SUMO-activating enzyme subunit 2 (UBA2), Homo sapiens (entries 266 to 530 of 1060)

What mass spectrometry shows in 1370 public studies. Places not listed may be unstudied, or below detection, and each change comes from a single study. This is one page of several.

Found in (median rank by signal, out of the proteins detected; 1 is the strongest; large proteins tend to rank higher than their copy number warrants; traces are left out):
- melanoma | no. 830 of 7300 (3 studies, 260 to 1100)
- HFFF-TERT fibroblasts (Homo sapiens with human cytomegalovirus) | no. 740 of 5800 (1 study)
- Ramos cells | no. 650 of 4500 (5 studies, 350 to 1300)
- iPSC-derived endothelial cells | no. 800 of 6700 (1 study)
- OKF6/TERT1 cells | no. 630 of 4100 (1 study)
- MNT-1 cells | no. 740 of 5800 (2 studies, 490 to 1000)
- CCRF-CEM cells | no. 600 of 3600 (1 study)
- CD4+ CAR-T cells | no. 700 of 5100 (1 study)
- pluripotent stem cells | no. 740 of 5600 (1 study)
- 451Lu cells | no. 620 of 4000 (1 study)
- THP-1 macrophages | no. 680 of 4800 (9 studies, middle half 630 to 840)
- chronic lymphocytic leukemia cells | no. 620 of 3800 (3 studies, 460 to 950)
- glioma stem cells | no. 840 of 7000 (3 studies, 740 to 970)
- LS180 cells | no. 1000 of 11000 (1 study)
- brain organoids (Homo sapiens with Oropouche virus) | no. 720 of 5200 (1 study)
- LS1034 cells | no. 890 of 7900 (1 study)
- brain endothelial cells | no. 920 of 8500 (1 study)
- NT2-D1 cells | no. 700 of 4800 (1 study)
- SW1990 cells | no. 840 of 7000 (1 study)
- Mast97 cells | no. 940 of 8700 (1 study)
- U251 cells | no. 740 of 5400 (3 studies, 500 to 810)
- ovarian clear cell carcinoma cells | no. 790 of 6100 (1 study)
- SK-N-BE(2) cells | no. 820 of 6600 (2 studies, 590 to 1000)
- dermal microvascular endothelial cells | no. 830 of 6700 (2 studies, 610 to 1000)
- ERα-CALUX cells | no. 700 of 4700 (1 study)
- LPS141 cells | no. 830 of 6600 (1 study)
- CD34+ bone marrow cells | no. 650 of 4100 (1 study)
- Ishikawa cells | no. 750 of 5400 (2 studies, 460 to 1000)
- cortical plate | no. 520 of 2600 (1 study)
- pancreatic stellate cells | no. 540 of 2800 (2 studies, 380 to 700)
- MIA PaCa-2 cells | no. 740 of 5200 (12 studies, middle half 540 to 990)
- cultured cancer cells | no. 940 of 8300 (1 study)
- PSN1 cells | no. 980 of 8900 (1 study)
- OMM2.3 cells | no. 600 of 3300 (1 study)
- urothelial tumor cells | no. 630 of 3700 (1 study)
- HepG2 cells | no. 800 of 5800 (21 studies, middle half 560 to 1100)
- colorectal cancer organoids | no. 710 of 4600 (4 studies, 200 to 930)
- MOLT-16 cells | no. 610 of 3400 (1 study)
- HEK293T cells (Homo sapiens with Severe acute respiratory syndrome coronavirus 2) | no. 760 of 5200 (1 study)
- induced regulatory T cells | no. 620 of 3500 (1 study)
- NLF cells | no. 630 of 3600 (1 study)
- Jurkat cells | no. 790 of 5600 (19 studies, middle half 590 to 1000)
- SCC61 cells | no. 610 of 3300 (1 study)
- BT-474 cells | no. 810 of 5800 (4 studies, 490 to 1000)
- BJ-5ta cells | no. 850 of 6400 (1 study)
- colorectal adenoma | no. 760 of 5200 (2 studies, 730 to 800)
- peripheral blood leukocytes | no. 680 of 4100 (1 study)
- Calu-3 cells | no. 920 of 7400 (2 studies, 860 to 980)
- lung endothelial cells | no. 980 of 8500 (1 study)
- SD-1 cells | no. 810 of 5700 (1 study)
- ovarian tumor | no. 920 of 7300 (3 studies, 880 to 1300)
- SK-MEL-2 cells | no. 870 of 6600 (1 study)
- iPSC-derived cardiomyocyte differentiation culture | no. 710 of 4400 (1 study)
- Purkinje cells | no. 630 of 3400 (1 study)
- MRC-5 cells | no. 750 of 4700 (2 studies, 530 to 970)
- bladder cancer cell lines | no. 760 of 4900 (1 study)
- renal proximal tubular epithelial cells (Homo sapiens with BK polyomavirus) | no. 940 of 7500 (1 study)
- liver endothelial cells | no. 1000 of 8400 (1 study)
- HFFF2 cells | no. 890 of 6700 (1 study)
- A431/CCKBR cells | no. 650 of 3500 (1 study)
- kidney endothelial cells | no. 1000 of 8500 (1 study)
- H1792 cells | no. 590 of 2900 (1 study)
- patient-derived glioblastoma cells | no. 700 of 4100 (1 study)
- NCI-H660 cells | no. 1100 of 9500 (1 study)
- iPSC-derived neurons | no. 910 of 6800 (6 studies, 390 to 1400)
- Caco-2 cells | no. 740 of 4500 (7 studies, 420 to 1300)
- differentiated neurons | no. 630 of 3200 (1 study)
- renal proximal tubular epithelial cells | no. 970 of 7500 (1 study)
- Huh7 xenograft tumor (Homo sapiens with Mus musculus) | no. 740 of 4400 (1 study)
- neuroepithelial stem cells | no. 640 of 3200 (1 study)
- 2102Ep cells | no. 640 of 3200 (1 study)
- SK-MEL-239 cells | no. 770 of 4700 (1 study)
- B cells | no. 610 of 2900 (3 studies, 340 to 670)
- SUP-T1 cells | no. 590 of 2700 (2 studies, 580 to 590)
- luminal progenitor cells | no. 860 of 5800 (1 study)
- LN-229 cells | no. 600 of 2900 (1 study)
- nasal mucosa | no. 710 of 4000 (1 study)
- SK-N-BE(2)-C cells | no. 780 of 4700 (1 study)
- midbrain organoids | no. 750 of 4400 (2 studies, 400 to 1100)
- astrocytes (Homo sapiens with Human immunodeficiency virus 1 with Severe acute respiratory syndrome coronavirus 2) | no. 850 of 5600 (1 study)
- testis | no. 710 of 3900 (2 studies, 320 to 1100)
- A-498 cells | no. 840 of 5300 (2 studies, 740 to 930)
- SK-N-SH cells (Homo sapiens with Japanese encephalitis virus) | no. 650 of 3200 (1 study)
- RERF-LC-KJ cells | no. 660 of 3300 (1 study)
- CD3+ T cells | no. 640 of 3100 (1 study)
- SK-MEL-147 cells | no. 1000 of 8000 (1 study)
- cardiac endothelial cells | no. 1100 of 8400 (1 study)
- stem cell-derived islets | no. 800 of 4700 (1 study)
- Huh7 cells (Homo sapiens with MERS coronavirus) | no. 970 of 6900 (1 study)
- lung adenocarcinoma cells | no. 990 of 7100 (2 studies, 470 to 1500)
- C1R cells | no. 560 of 2200 (1 study)
- N/TERT keratinocytes | no. 810 of 4700 (1 study)
- blood outgrowth endothelial cells | no. 1100 of 8300 (1 study)
- OE33 cells | no. 800 of 4600 (2 studies, 640 to 960)
- NB4 cells | no. 830 of 4900 (2 studies, 690 to 970)
- aortic endothelial cells | no. 930 of 6100 (2 studies, 890 to 960)
- QH cells | no. 710 of 3500 (1 study)
- peripheral blood AML blasts | no. 890 of 5500 (1 study)
- HUVEC | no. 930 of 6000 (7 studies, 800 to 1200)
- hESC-derived organoids | no. 1000 of 7200 (1 study)
- activated CD4+ T cells | no. 710 of 3400 (1 study)
- RPMI-8226 cells | no. 840 of 4900 (3 studies, 770 to 1200)
- pericytes | no. 970 of 6500 (1 study)
- BLM cells | no. 1100 of 7700 (1 study)
- Caki-2 cells | no. 550 of 2100 (2 studies, 420 to 690)
- JSQ-3 cells | no. 690 of 3300 (1 study)
- Huh7 cells | no. 980 of 6500 (14 studies, middle half 610 to 1300)
- HCT116 cells | no. 880 of 5300 (33 studies, middle half 730 to 1100)
- Burkitt lymphoma tumor | no. 850 of 4900 (1 study)
- CD8+ T cell clones | no. 650 of 2800 (1 study)
- 22Rv1 cells | no. 870 of 5100 (9 studies, middle half 730 to 1300)
- AC16 cells | no. 980 of 6500 (2 studies, 920 to 1000)
- synovial fibroblasts | no. 950 of 6000 (1 study)
- AC16 cells (Homo sapiens with Severe acute respiratory syndrome coronavirus 2) | no. 810 of 4400 (1 study)
- OV81.2 cells | no. 1000 of 7200 (1 study)
- iPSC-derived podocytes | no. 720 of 3400 (1 study)
- Huh7 cells (Homo sapiens with Severe acute respiratory syndrome coronavirus 2) | no. 950 of 5900 (2 studies, 550 to 1300)
- OVCAR-8 cells | no. 960 of 6000 (3 studies, 380 to 1300)
- cortical neurons | no. 580 of 2200 (1 study)
- fibroblasts | no. 950 of 5700 (6 studies, 640 to 1600)
- H460 cells | no. 860 of 4800 (2 studies, 540 to 1200)
- umbilical cord blood | no. 580 of 2200 (1 study)
- podocytes | no. 650 of 2700 (2 studies, 620 to 670)
- mammary xenograft tumor (Homo sapiens with Mus musculus) | no. 1100 of 8100 (1 study)
- OVCAR-3 cells | no. 1100 of 7300 (3 studies, 840 to 2700)
- glioblastoma cells | no. 890 of 5000 (6 studies, 430 to 1900)
- endothelial cells | no. 830 of 4300 (1 study)
- naive B cells | no. 730 of 3300 (2 studies, 690 to 770)
- T cells | no. 770 of 3700 (7 studies, 600 to 970)
- cartilage chondrocytes | no. 700 of 3100 (1 study)
- OE19 cells | no. 720 of 3200 (1 study)
- H1944 cells | no. 660 of 2700 (1 study)
- SK-N-SH cells | no. 740 of 3300 (1 study)
- hCMEC/D3 cells | no. 950 of 5500 (2 studies, 380 to 1500)
- astrocytes (Homo sapiens with Severe acute respiratory syndrome coronavirus 2) | no. 960 of 5600 (1 study)
- kidney organoids | no. 800 of 3800 (2 studies, 700 to 890)
- SK-N-SH cells (Homo sapiens with West Nile virus) | no. 730 of 3200 (1 study)
- H4 neuroglioma cells | no. 760 of 3500 (1 study)
- low-density neutrophils | no. 730 of 3200 (1 study)
- HFE cells | no. 530 of 1700 (1 study)
- T24 cells | no. 860 of 4400 (4 studies, 400 to 1000)
- differentiated SH-SY5Y cells | no. 470 of 1300 (1 study)
- enteroids | no. 1000 of 6300 (1 study)
- NCI-H2030 cells | no. 980 of 5600 (2 studies, 950 to 1000)
- OVSAHO cells | no. 920 of 5000 (1 study)
- dental pulp stem cells | no. 870 of 4400 (1 study)
- hTERT-BJ-5ta fibroblasts | no. 630 of 2300 (1 study)
- stem cell-derived cardiomyocyte aggregates | no. 830 of 4000 (1 study)
- BxPC-3 cells | no. 760 of 3300 (3 studies, 760 to 910)
- U2OS cells | no. 930 of 5000 (19 studies, middle half 660 to 1000)
- MCF7 cells | no. 860 of 4200 (37 studies, middle half 590 to 980)
- paraganglioma | no. 780 of 3500 (1 study)
- HMEC-1 cells | no. 770 of 3300 (1 study)
- 143B cells | no. 890 of 4500 (1 study)
- intestinal epithelial cell monolayers | no. 990 of 5500 (1 study)
- diffuse intrinsic pontine glioma cells | no. 680 of 2600 (1 study)
- prostate cancer cells | no. 1200 of 8400 (2 studies, 1000 to 1400)
- LNCaP AI cells | no. 1100 of 6700 (1 study)
- GAMG cells | no. 1100 of 7000 (2 studies, 950 to 1300)
- SQ20B cells | no. 760 of 3200 (1 study)
- low-grade serous ovarian cancer cells | no. 780 of 3400 (1 study)
- CD8+ T cells | no. 690 of 2600 (3 studies, 650 to 770)
- liver sinusoidal endothelial cells | no. 1100 of 6800 (1 study)
- CD4+ T cells | no. 970 of 5200 (4 studies, 560 to 3000)
- SNU-387 cells | no. 1100 of 6300 (2 studies)
- MEG-01 cells | no. 1200 of 7300 (2 studies, 540 to 1800)
- A431 cells | no. 1100 of 6200 (4 studies, 880 to 1300)
- HEK293T cells (Homo sapiens with Human immunodeficiency virus 2) | no. 390 of 820 (1 study)
- HSB-2 cells | no. 780 of 3300 (1 study)
- ECRF24 cells | no. 780 of 3300 (1 study)
- brain microvascular endothelial cells | no. 950 of 4900 (5 studies, 920 to 1500)
- kidney tubular epithelial cells | no. 1300 of 9200 (1 study)
- imBMEP-A cells | no. 810 of 3500 (1 study)
- SK-N-BE(2) cells (Homo sapiens with Human alphaherpesvirus 3) | no. 1000 of 5600 (1 study)
- retina | no. 880 of 4100 (2 studies, 520 to 1200)
- pericytes (Homo sapiens with Human immunodeficiency virus 1 with Severe acute respiratory syndrome coronavirus 2) | no. 1100 of 6500 (1 study)
- RPE1 cells | no. 760 of 3000 (5 studies, 680 to 1100)
- SNU-423 cells | no. 1100 of 6600 (1 study)
- HFF-1 cells (Homo sapiens with Human betaherpesvirus 5) | no. 990 of 5100 (1 study)
- SiHa cells | no. 520 of 1400 (1 study)
- A1847 cells | no. 920 of 4400 (1 study)
- SU-DIPGXIII cells | no. 710 of 2600 (1 study)
- trophoblast stem cells | no. 1000 of 5200 (2 studies, 870 to 1100)
- DU145 cells | no. 1100 of 6200 (2 studies, 840 to 1400)
- dermal lymphatic endothelial cells | no. 960 of 4600 (1 study)
- HPAC cells | no. 690 of 2400 (3 studies, 400 to 750)
- bone marrow mesenchymal progenitor cells | no. 840 of 3500 (1 study)
- frontal lobe | no. 770 of 3000 (1 study)
- U-87 MG cells | no. 1000 of 5200 (4 studies, 610 to 1600)
- mesenchymal stem cells | no. 1100 of 6300 (3 studies, 740 to 1200)
- NIH:OVCAR-3 cells | no. 1000 of 4900 (1 study)
- H226 cells | no. 820 of 3100 (1 study)
- PC-3 cells | no. 1100 of 5800 (10 studies, middle half 1000 to 1300)
- SGBS preadipocytes | no. 740 of 2600 (1 study)
- HPNE cells | no. 1000 of 4900 (1 study)
- RPTEC/TERT1 cells | no. 850 of 3300 (2 studies, 760 to 940)
- bone marrow leukemic blasts | no. 680 of 2200 (1 study)
- epidermis | no. 720 of 2400 (2 studies, 560 to 890)
- HMy2.C1R cells | no. 1300 of 7700 (1 study)
- ovarian carcinoma | no. 980 of 4400 (1 study)
- pericytes (Homo sapiens with Severe acute respiratory syndrome coronavirus 2) | no. 1200 of 6500 (1 study)
- MKN cells | no. 700 of 2200 (1 study)
- liver metastasis | no. 1200 of 7000 (1 study)
- WPMY-1 cells | no. 820 of 3100 (1 study)
- CD8+ CAR-T cells | no. 1200 of 6400 (1 study)
- meibomian gland carcinoma cells | no. 920 of 3800 (1 study)
- THP-1 cells (Homo sapiens with Mycobacterium marinum) | no. 830 of 3100 (1 study)
- EBC-1 cells | no. 1100 of 5000 (2 studies, 950 to 1200)
- iPSC-derived midbrain dopaminergic neurons | no. 1200 of 6800 (2 studies, 900 to 1600)
- MCF10A cells | no. 1000 of 4500 (10 studies, middle half 730 to 1200)
- MDA-MB-231 cells | no. 1000 of 4500 (37 studies, middle half 710 to 1300)
- MFM223 and MDA-MB-231 cells | no. 1300 of 6900 (1 study)
- bone marrow mesenchymal stem cells | no. 1100 of 5500 (2 studies, 950 to 1300)
- skin tumor | no. 1200 of 6500 (1 study)
- metastatic tumor | no. 690 of 2100 (1 study)
- ARPE-19 cells | no. 1200 of 6600 (2 studies, 970 to 1500)
- Caki-1 cells | no. 810 of 2800 (2 studies, 800 to 810)
- umbilical vein endothelial cells | no. 980 of 4100 (6 studies, 490 to 1100)
- SCaBER cells | no. 1100 of 5400 (1 study)
- MDA-MB-435 cells | no. 690 of 2000 (1 study)
- colon cancer cells | no. 1200 of 6100 (1 study)
- gastric tumor tissue immune cells | no. 620 of 1600 (1 study)
- BT-20 cells | no. 1200 of 6000 (2 studies)
- myotubes | no. 920 of 3500 (2 studies, 590 to 1300)
- D283 Med cells | no. 1500 of 9600 (1 study)
- RT-112 cells | no. 790 of 2600 (2 studies, 730 to 860)
- KM12C cells | no. 1300 of 6800 (1 study)
- ChiPS4 cells | no. 980 of 3900 (1 study)
- AsPC-1 cells | no. 990 of 4000 (3 studies, 630 to 1100)
- breast | no. 1000 of 4200 (2 studies, 770 to 1300)
- patient-derived tumoroids | no. 1300 of 6600 (1 study)
- endometrium | no. 1000 of 4000 (1 study)
- HBEC3-KT cells | no. 1100 of 4600 (1 study)
- glioblastoma stem cells | no. 930 of 3400 (1 study)
- pancreatic cancer cell lines | no. 940 of 3500 (1 study)
- prostate cancer organoids | no. 1300 of 7100 (1 study)
- dermal interstitial fluid | no. 570 of 1300 (1 study)
- esophagus | no. 1100 of 4600 (4 studies, 790 to 2500)
- PC-3 and PC-3M cells | no. 820 of 2600 (1 study)
- H292 cells | no. 650 of 1700 (1 study)
- iPSC-derived neural stem cells (Homo sapiens with Zika virus) | no. 620 of 1500 (1 study)
- ReN-derived astrocytes | no. 770 of 2300 (1 study)
- bone marrow plasma cells | no. 1100 of 4900 (2 studies, 920 to 1300)
- JHOC-5 cells | no. 1300 of 6900 (2 studies, 1300 to 1400)
- NCI-H1975 cells | no. 1200 of 5500 (2 studies, 860 to 1500)
- astrocytes | no. 1000 of 4000 (3 studies, 390 to 1100)
- coronary artery endothelial cells | no. 1000 of 3900 (4 studies, 700 to 1200)
- nasal epithelium ALI culture | no. 1100 of 4300 (1 study)
- HEK293T cells (Homo sapiens with Human immunodeficiency virus 1) | no. 460 of 800 (1 study)
- placenta | no. 740 of 2100 (2 studies, 580 to 900)
- HD-MB03 cells | no. 1100 of 4300 (2 studies, 820 to 1300)
- SW1463 cells | no. 1500 of 8600 (1 study)
- Huh-7 Lunet cells | no. 850 of 2700 (1 study)
- SNU-475 cells | no. 520 of 1000 (1 study)
- SK-BR-3 cells | no. 1200 of 5600 (3 studies, 580 to 1600)
- ACHN cells | no. 960 of 3400 (1 study)
- KGN cells | no. 1000 of 4100 (3 studies, 860 to 1300)
- skin fibroblasts | no. 1000 of 3900 (10 studies, middle half 780 to 1200)
- breast tumor | no. 1000 of 3700 (8 studies, middle half 900 to 1100)
- aortic smooth muscle cells | no. 1200 of 5300 (1 study)
- bone marrow mesenchymal stromal cells | no. 1100 of 4800 (2 studies, 910 to 1400)
- LGG275 astrocytoma cells | no. 1200 of 5300 (1 study)
- OMM2.5 cells | no. 960 of 3400 (1 study)
- nasal epithelium ALI culture (Homo sapiens with Severe acute respiratory syndrome coronavirus 2) | no. 1100 of 4300 (1 study)
- jejunal enteroids | no. 1400 of 6700 (1 study)